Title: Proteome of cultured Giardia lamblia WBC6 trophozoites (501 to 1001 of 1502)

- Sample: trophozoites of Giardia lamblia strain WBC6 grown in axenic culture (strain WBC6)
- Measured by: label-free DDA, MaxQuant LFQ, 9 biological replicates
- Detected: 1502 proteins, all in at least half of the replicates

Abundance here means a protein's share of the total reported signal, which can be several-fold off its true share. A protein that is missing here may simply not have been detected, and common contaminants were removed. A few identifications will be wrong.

- GL50803_8560  220 ppm
- GL50803_101906  220 ppm
- GSB_14568 (Serine/threonine-protein phosphatase)  220 ppm
- GL50803_8855  220 ppm
- GL50803_93294  220 ppm
- GSB_103059 (Dynein heavy chain)  220 ppm
- GL50803_10428  210 ppm
- GL50803_8445  210 ppm
- GL50803_8394  210 ppm
- GL50803_16652  210 ppm
- GL50803_9011  210 ppm
- GL50803_29490  210 ppm
- GSB_151784 (Uncharacterized protein)  200 ppm
- GL50803_119707  200 ppm
- GSB_16804 (Dynein heavy chain)  200 ppm
- GL50803_14434  200 ppm
- GL50803_11165  200 ppm
- GSB_7796 (Putative annexin repeat protein)  200 ppm
- GL50803_13922  200 ppm
- GL50803_34093  200 ppm
- GL50803_5258  200 ppm
- GL50803_11720  200 ppm
- GSB_15247 (Molecular chaperone, HSP90 family protein)  200 ppm
- GSB_152732 (RRM domain-containing protein)  200 ppm
- GL50803_10016  200 ppm
- GL50803_15218  200 ppm
- GL50803_13467  190 ppm
- GL50803_11129  190 ppm
- GL50803_137617  190 ppm
- GL50803_3595  190 ppm
- GL50803_9008  190 ppm
- GL50803_14375  190 ppm
- GL50803_16720  190 ppm
- GL50803_11434  190 ppm
- GL50803_7414  190 ppm
- GL50803_26199  190 ppm
- GL50803_14961  190 ppm
- GL50803_17255  190 ppm
- GL50803_16592  190 ppm
- GL50803_10661  190 ppm
- GL50803_2834  180 ppm
- GL50803_9558  180 ppm
- GL50803_15397  180 ppm
- GSB_14254 (Ankyrin repeat protein)  180 ppm
- GL50803_33218  180 ppm
- GSB_16404 (Thioredoxin domain-containing protein)  180 ppm
- GSB_8444 (Transporter, MFS superfamily protein)  180 ppm
- GL50803_14660  180 ppm
- GL50803_14254  180 ppm
- GSB_112076 (non-specific serine/threonine protein kinase)  180 ppm
- GL50803_17097  180 ppm
- GL50803_14628  180 ppm
- GL50803_16833  180 ppm
- GL50803_17000  180 ppm
- GL50803_17224  180 ppm
- GL50803_7953 (ATPase ASNA1 homolog)  180 ppm
- GL50803_8235  180 ppm
- GSB_114246 (Obg-like ATPase 1)  170 ppm
- GL50803_8250  170 ppm
- GL50803_114674  170 ppm
- GSB_6133 (LSU ribosomal protein L29P)  170 ppm
- GL50803_137606  170 ppm
- GL50803_6917  170 ppm
- GSB_11495 (Rab GDP dissociation inhibitor)  170 ppm
- GL50803_29307  170 ppm
- GL50803_137753  170 ppm
- GL50803_3896  170 ppm
- GL50803_13998  170 ppm
- GSB_11740 (Serine/threonine phosphatase, family 2C)  170 ppm
- GL50803_15228  170 ppm
- GL50803_10577  160 ppm
- GL50803_1995  160 ppm
- GL50803_7323  160 ppm
- GSB_7662 (RNase L inhibitor)  160 ppm
- GL50803_112885  160 ppm
- GL50803_13273  160 ppm
- GSB_13998 (threonine--tRNA ligase)  160 ppm
- GL50803_17046  160 ppm
- GL50803_93548  160 ppm
- GL50803_14311  160 ppm
- GL50803_13766  160 ppm
- GL50803_4156  160 ppm
- GSB_14404 (Protein phosphatase 2C)  160 ppm
- GL50803_5359  160 ppm
- GSB_3861 (Alcohol dehydrogenase (NADP(+)))  160 ppm
- GL50803_5643  160 ppm
- GSB_12981 (SSU ribosomal protein S7P)  160 ppm
- GL50803_1875  150 ppm
- GL50803_16468  150 ppm
- GL50803_14963  150 ppm
- GL50803_15918  150 ppm
- GL50803_16180  150 ppm
- GL50803_16507  150 ppm
- GSB_151370 (Vacuolar protein sorting-associated protein 29)  150 ppm
- GL50803_16924  150 ppm
- GL50803_91354  150 ppm
- GL50803_4463  150 ppm
- GSB_17625 (Serine/threonine protein kinase)  150 ppm
- GL50803_9117  150 ppm
- GL50803_16636  150 ppm
- kin-13 (Kinesin-like protein KIN-13)  150 ppm
- GL50803_24425  140 ppm
- GL50803_86934  140 ppm
- GL50803_6939  140 ppm
- GL50803_22543  140 ppm
- GL50803_3256  140 ppm
- GL50803_14983  140 ppm
- GSB_14921 (Uncharacterized protein)  140 ppm
- GL50803_14135  140 ppm
- GL50803_9899  140 ppm
- GL50803_96460  140 ppm
- GSB_14874 (Spindle assembly abnormal protein 6 N-terminal domain-containing protein)  140 ppm
- GSB_17255 (Uncharacterized protein)  140 ppm
- GSB_151747 (Chromosome segregation protein SMC)  130 ppm, seen in 7 of 9
- GL50803_8329  130 ppm
- GL50803_4692  130 ppm
- GSB_6744  130 ppm
- GL50803_103855  130 ppm
- GL50803_115066  130 ppm
- GSB_16996 (Enkurin domain-containing protein)  130 ppm
- GSB_152761 (Serine/threonine protein kinase)  130 ppm
- GL50803_15446  130 ppm
- GL50803_4266  130 ppm
- GSB_150187 (Putative SUN domain protein)  130 ppm
- GL50803_8917  130 ppm
- GL50803_17277  130 ppm
- GSB_153048 (Dynein heavy chain)  130 ppm
- GSB_16967 (Serine/threonine-protein kinase NEK)  120 ppm
- GL50803_15247  120 ppm
- GL50803_15953  120 ppm
- GL50803_10423  120 ppm
- GSB_151164 (Major surface-labeled trophozoite antigen)  120 ppm
- GSB_17046 (Ankyrin repeat protein)  120 ppm
- GL50803_9196  120 ppm
- GL50803_17096  120 ppm
- GL50803_86600  120 ppm
- GL50803_7188  120 ppm
- GL50803_6920  120 ppm
- GL50803_33279  120 ppm
- GL50803_114671  120 ppm
- GL50803_7007  120 ppm
- GL50803_5375  120 ppm
- GL50803_10778  120 ppm
- GL50803_2562  120 ppm
- GSB_15455 (Parkin co-regulated protein)  120 ppm
- GSB_9011 (glycine--tRNA ligase)  120 ppm
- GL50803_11311  120 ppm
- GL50803_100955  120 ppm
- GL50803_16312  120 ppm
- GSB_102023 (Ankyrin repeat protein)  120 ppm
- GSB_137695 (Serine/threonine protein kinase)  120 ppm
- GL50803_16967  120 ppm
- GL50803_22291  120 ppm
- GL50803_17483  120 ppm
- GL50803_17558  110 ppm
- GL50803_15871  110 ppm
- GL50803_103454  110 ppm
- GL50803_87058  110 ppm
- GL50803_103992  110 ppm
- GSB_8528 (Uncharacterized protein)  110 ppm
- GL50803_6304  110 ppm
- GL50803_10708  110 ppm
- GL50803_113284  110 ppm
- GL50803_13756  110 ppm
- GSB_17254 (Phosphoglucomutase / Phosphomannomutase)  110 ppm
- GL50803_2198  110 ppm
- GL50803_41512  110 ppm
- GL50803_103059  110 ppm
- GL50803_10698  110 ppm
- GL50803_12999  110 ppm
- GSB_152759 (Uncharacterized protein)  110 ppm
- GL50803_112557  110 ppm
- GL50803_2452  110 ppm
- GL50803_14213  110 ppm
- GSB_115052 (ABC-type metal ion transporter)  100 ppm
- GL50803_15376  100 ppm
- GSB_114462 (ODAD1 central coiled coil region domain-containing protein)  100 ppm
- GSB_151884 (2,5-diketo-D-gluconic acid reductase)  100 ppm, seen in 7 of 9
- GL50803_16404  100 ppm
- GL50803_41472  100 ppm
- GL50803_16234  100 ppm
- GL50803_3678  100 ppm
- GL50803_8682  100 ppm
- GL50803_16279  100 ppm
- GL50803_8854  100 ppm
- GL50803_13651  100 ppm
- GL50803_2970  100 ppm
- GL50803_114626  100 ppm
- GSB_6564 (DNA sliding clamp PCNA)  100 ppm
- GL50803_3978  100 ppm
- GL50803_12162  100 ppm
- GL50803_14584  100 ppm
- GSB_2622 (MORN domain protein)  100 ppm
- GSB_112112 (Chromosome segregation protein SMC)  100 ppm
- GL50803_4383  100 ppm
- GL50803_35428  100 ppm
- GL50803_112076  100 ppm
- GL50803_8367  99 ppm
- GL50803_14460  99 ppm
- GSB_150094 (C4 group specific protein)  99 ppm
- GSB_4852 (Uncharacterized protein)  98 ppm
- GSB_8037 (cyclin-dependent kinase)  98 ppm
- GL50803_18470  98 ppm
- GL50803_8444  98 ppm
- GL50803_24947  97 ppm
- GL50803_16443  97 ppm
- GSB_13651 (Uncharacterized protein)  97 ppm
- GSB_9558 (Small GTPase, Rab family domain protein)  97 ppm
- GSB_14606  96 ppm
- GL50803_92645  96 ppm
- GSB_14859 (Ankyrin repeat protein)  95 ppm
- GL50803_4079  95 ppm
- GL50803_10538  95 ppm
- GL50803_87261  94 ppm
- GL50803_3538  94 ppm
- GSB_5744 (Sec61 alpha subunit)  94 ppm
- GL50803_15099  94 ppm
- GSB_14745 (Ankyrin repeat protein)  93 ppm
- GL50803_10608  93 ppm
- GSB_9894 (EF-hand domain-containing protein)  93 ppm
- GL50803_137603  93 ppm
- GL50803_101339  92 ppm
- GL50803_33685  92 ppm
- GL50803_9421  92 ppm
- GL50803_17501  92 ppm
- GL50803_22808  91 ppm
- GL50803_6680  91 ppm
- GL50803_14481  91 ppm
- GSB_10698 (Phosphorylase B kinase gamma catalytic chain)  91 ppm
- GSB_14497 (26S Proteasome core subunit-alpha-7)  91 ppm
- GL50803_91348  91 ppm
- GL50803_8727  91 ppm
- GL50803_11713  91 ppm
- GL50803_11521  90 ppm
- GL50803_11436  90 ppm
- GSB_13350 (Alcohol dehydrogenase / Acetaldehyde dehydrogenase)  90 ppm
- GL50803_16596  90 ppm
- GL50803_20195  89 ppm
- GL50803_4039  89 ppm
- GL50803_3934  89 ppm
- GL50803_23888  89 ppm
- GSB_150520 (4-alpha-glucanotransferase)  89 ppm
- GL50803_88369  88 ppm
- GL50803_10881  88 ppm
- GL50803_6896  88 ppm
- GL50803_17579  88 ppm
- GL50803_135886  87 ppm
- GL50803_14017  87 ppm
- GSB_7537 (Casein kinase I)  87 ppm
- GL50803_16760  86 ppm
- GL50803_10609  86 ppm
- GSB_15104 (Sec1, putative)  86 ppm
- GL50803_17190  85 ppm
- GL50803_87446  84 ppm
- GSB_40496 (Dynein heavy chain)  84 ppm
- GL50803_16521  84 ppm
- GL50803_15035  84 ppm
- GL50803_8189  84 ppm
- GSB_4357 (Polynucleotide 3'-phosphatase / Polynucleotide 5'-hydroxy-kinase)  84 ppm
- GL50803_11034  84 ppm
- GL50803_94117  83 ppm
- GSB_151461 (Putative Roadblock/LC7 domain protein)  83 ppm
- GL50803_16721  83 ppm
- GL50803_93551  82 ppm
- GL50803_7207  82 ppm
- GL50803_114201  82 ppm
- GL50803_10893  80 ppm
- GL50803_9824  79 ppm
- GSB_8559 (V-type proton ATPase proteolipid subunit)  79 ppm
- GL50803_90710  79 ppm
- GSB_15832 (Aminoacyl-histidine dipeptidase)  79 ppm
- GL50803_91398  79 ppm
- GL50803_5489  79 ppm
- GL50803_11287  79 ppm
- GSB_16200 (Putative GTPase,TGS domain protein)  79 ppm
- GSB_6304 (Hydrogenase-1)  79 ppm
- GL50803_111950  78 ppm
- GSB_104866 (CFA20 domain-containing protein)  78 ppm
- GL50803_137698  77 ppm
- GL50803_4059  77 ppm
- GSB_3978 (Ubiquitin-conjugating enzyme E2)  76 ppm
- GL50803_13127  76 ppm
- GL50803_9148  76 ppm
- GL50803_7309  76 ppm
- GL50803_16811  75 ppm
- GL50803_27614  75 ppm
- GL50803_91220  75 ppm
- GL50803_112518  75 ppm
- GL50803_16567  75 ppm
- GL50803_100906  75 ppm
- GL50803_8426  75 ppm
- GL50803_103807  75 ppm
- GL50803_4236  75 ppm
- GL50803_16328  74 ppm
- GL50803_4507  74 ppm
- GSB_10858 (MYG1 protein)  74 ppm
- GL50803_2098  74 ppm
- GL50803_24451  74 ppm
- GL50803_10843  73 ppm
- GSB_12949 (Proteasome subunit beta)  73 ppm
- GL50803_4767  72 ppm
- GSB_152367 (Putative ankyrin repeat protein)  72 ppm
- GL50803_23492  72 ppm
- GL50803_14800  71 ppm
- GSB_16412 (105/110 kDa heat shock protein, nucleotide-binding domain)  71 ppm
- GL50803_9349  71 ppm
- GL50803_86761  71 ppm
- GL50803_16477  71 ppm
- GL50803_33660  71 ppm
- GSB_154285 (Ankyrin repeat protein)  71 ppm
- GL50803_9593  70 ppm
- GL50803_14856  69 ppm
- GSB_2661  69 ppm
- GL50803_11684  69 ppm
- GL50803_10969  69 ppm
- GL50803_15514  69 ppm
- GSB_151030 (Ankyrin repeat protein)  68 ppm
- GL50803_33689  68 ppm
- GL50803_7422  68 ppm
- GL50803_97219  67 ppm
- GL50803_15538  67 ppm
- GL50803_7030  67 ppm
- GSB_15127 (deoxyribose-phosphate aldolase)  67 ppm
- GSB_16504 (Uncharacterized protein)  67 ppm
- GL50803_16731  67 ppm
- GL50803_7522  67 ppm
- GL50803_137733  67 ppm
- GL50803_11105  67 ppm
- GSB_17411 (T-complex protein 1 subunit gamma)  67 ppm
- GL50803_15574  66 ppm
- GSB_104031 (Glycogen)  66 ppm
- GSB_23634 (Uncharacterized protein)  65 ppm
- GL50803_9058  65 ppm
- GSB_4079 (Serine/threonine-protein phosphatase 2A 55 kDa regulatory subunit B)  65 ppm
- GL50803_16678  64 ppm
- GSB_114937 (non-specific serine/threonine protein kinase)  64 ppm
- GL50803_34684  64 ppm
- GSB_151348 (Coiled-coil protein)  64 ppm
- GL50803_8978  64 ppm
- GL50803_4026  64 ppm
- GL50803_11884  64 ppm
- GL50803_9751  64 ppm
- GL50803_13904  64 ppm
- GL50803_13269  63 ppm
- GL50803_10013  63 ppm
- GL50803_10299  63 ppm
- GL50803_16795  63 ppm
- GSB_11165 (Ankyrin repeat protein)  63 ppm
- GSB_113284 (Ankyrin repeat protein)  62 ppm
- GL50803_101326  62 ppm
- GSB_154124 (Uncharacterized protein)  62 ppm
- GSB_11554 (non-specific serine/threonine protein kinase)  61 ppm
- GSB_152605 (SIR2 family protein)  61 ppm
- GSB_14270 (Dynein light chain roadblock)  60 ppm
- GL50803_40067  60 ppm
- GL50803_17106  60 ppm
- GL50803_91643  60 ppm
- GL50803_14704  60 ppm
- GSB_16891 (U2A'/phosphoprotein 32 family A C-terminal domain-containing protein)  60 ppm
- GL50803_16034  60 ppm
- GSB_150245 (Transporter, MFS superfamily protein)  60 ppm
- GL50803_25238  60 ppm
- GL50803_12223  60 ppm
- GSB_11397 (T-complex protein 1, beta subunit)  60 ppm
- GL50803_114469  59 ppm
- GL50803_15460  59 ppm
- GL50803_14921  59 ppm
- GL50803_16522  59 ppm
- GL50803_15549  59 ppm
- GSB_27310 (Putative TPR repeat family protein)  58 ppm, seen in 6 of 9
- GL50803_87926  58 ppm
- GL50803_15495  58 ppm
- GL50803_114246  58 ppm
- GL50803_16595  58 ppm
- GL50803_29147  58 ppm
- GSB_115239 (Eukaryotic translation initiation factor 5B)  58 ppm
- GSB_5659 (methionine adenosyltransferase)  58 ppm, seen in 7 of 9
- GL50803_15956  58 ppm
- GL50803_11342  57 ppm
- GSB_13372 (Cilia- and flagella-associated protein 45)  57 ppm
- GL50803_16804  57 ppm
- GL50803_7593  57 ppm
- GL50803_113133  57 ppm
- GSB_154137 (Uncharacterized protein)  56 ppm, seen in 8 of 9
- GL50803_2732  56 ppm
- GL50803_5890  56 ppm
- GSB_96670 (Sodium or proton/potassium antiporter, ATPase alpha subunit)  56 ppm
- GL50803_14759  56 ppm
- GL50803_10341  55 ppm
- GL50803_95593  55 ppm
- GSB_4149 (Hom-end-associated Hint domain-containing protein)  55 ppm
- GL50803_17069  55 ppm
- GL50803_9503  55 ppm
- GSB_22677 (nitroreductase Fd-NR2)  55 ppm
- GL50803_17586  54 ppm
- GL50803_8770  54 ppm
- GSB_86815 (Uncharacterized protein)  54 ppm
- GL50803_94658  54 ppm
- GSB_16745 (Ankyrin repeat protein)  54 ppm
- GL50803_21201  54 ppm
- GL50803_21411  54 ppm
- GL50803_17393  54 ppm
- GL50803_10858  53 ppm
- GL50803_86815  53 ppm
- GSB_8426 (Radial spokehead-like protein)  53 ppm
- GL50803_112135  52 ppm
- GL50803_8587  52 ppm
- GL50803_23602  52 ppm
- GL50803_14971  52 ppm
- GL50803_6617  52 ppm
- GL50803_8405  52 ppm
- GL50803_137684  51 ppm
- GL50803_16478  51 ppm
- GL50803_2053  51 ppm
- GSB_13943 (Protein Translation Initiation Factor 2 subunit alpha (IF-2a))  51 ppm
- GL50803_15483  50 ppm
- GSB_15099 (Proteasome subunit alpha type)  50 ppm
- GL50803_101832  50 ppm
- GL50803_9270  50 ppm
- GL50803_4204  50 ppm
- GL50803_3746  50 ppm
- GL50803_7875  50 ppm
- GL50803_11495  50 ppm
- GSB_151658 (Uncharacterized protein)  50 ppm
- GL50803_4590  49 ppm
- GL50803_17165  49 ppm
- GL50803_10868  49 ppm
- GSB_8708 (Protein Translation Initiation Factor 1A (IF-1A))  49 ppm
- GSB_17150 (NAD(P)H:menadione oxidoreductase)  49 ppm, seen in 6 of 9
- GL50803_2825  49 ppm
- GL50803_11953  49 ppm
- GL50803_3209  49 ppm
- GSB_150242 (Putative Kelch domain protein)  49 ppm
- GSB_13000 (Vacuolar ATP synthase subunit d)  49 ppm
- GSB_21331 (ATP-dependent 26S proteasome regulatory subunit)  48 ppm
- GL50803_24662  48 ppm
- GL50803_14583  48 ppm
- GL50803_17430  48 ppm
- GL50803_5785  48 ppm
- GL50803_0015428 (Intraflagellar transport protein 81)  48 ppm
- GL50803_12105  48 ppm
- GL50803_16272  48 ppm
- GL50803_9045  48 ppm
- GL50803_103437  47 ppm
- GL50803_40496  47 ppm
- GL50803_2483  47 ppm
- GL50803_17625  47 ppm
- GL50803_112112  47 ppm
- GSB_151276 (Ankyrin repeat protein)  46 ppm
- GL50803_102023  46 ppm
- GSB_15090 (L-serine dehydratase)  46 ppm
- GL50803_14606  46 ppm
- GSB_93548 (Phospholipase B-like)  46 ppm
- GL50803_10829  46 ppm
- GL50803_24194  46 ppm
- GSB_10167 (Chromosome segregation protein SMC)  45 ppm
- GL50803_88735  45 ppm
- GL50803_8152  45 ppm
- GL50803_24279  45 ppm
- GSB_3409 (Viral A-type inclusion protein repeat protein)  45 ppm
- GL50803_14497  45 ppm
- GL50803_16380  45 ppm
- GL50803_4912  45 ppm
- GSB_7760 (Ubiquitin-like protein SUMO)  45 ppm
- GSB_8903 (Phospholipid-binding Copine Family Protein)  45 ppm
- GSB_16817 (Putative transglutaminase-like superfamily protein)  45 ppm
- GL50803_13194  45 ppm
- GSB_112885 (adenine phosphoribosyltransferase)  45 ppm, seen in 5 of 9
- GSB_153947 (Putative YjgF, YER057c, UK114 family protein)  45 ppm
- GSB_8587 (non-specific serine/threonine protein kinase)  45 ppm
- GSB_9008 (NAD(P)H oxidoreductase)  44 ppm
- GL50803_112870  44 ppm
- GSB_5328 (AP complex subunit sigma)  44 ppm
- GL50803_115338  44 ppm
- GL50803_114462  44 ppm
- GL50803_27717  44 ppm
- GL50803_16450  44 ppm
- GSB_152972 (Uncharacterized protein)  44 ppm
- GL50803_15090  43 ppm
- GL50803_40521  43 ppm, seen in 8 of 9
- GSB_10778 (Uncharacterized protein)  43 ppm
- GSB_17451 (Deoxyadenosine kinase / Deoxycytidine kinase)  43 ppm
- GL50803_14200  43 ppm
- GL50803_14573  43 ppm
- GL50803_3032  43 ppm
- GL50803_6933  43 ppm
- GL50803_16602  43 ppm
- GL50803_7009  43 ppm
- GL50803_7556  42 ppm
- GL50803_13452  42 ppm
- GSB_16844 (Uncharacterized protein)  42 ppm
- GL50803_12224  42 ppm
- GL50803_8038  42 ppm
- GL50803_6139  42 ppm
- GL50803_10527  41 ppm
- GL50803_16926  41 ppm
- GL50803_6372  41 ppm
- GL50803_14392  41 ppm
- GL50803_13943  41 ppm
- GSB_150083 (Variant-specific surface protein)  41 ppm
- GSB_14787 (Phosphatidylinositol 5-phosphate phosphatase)  40 ppm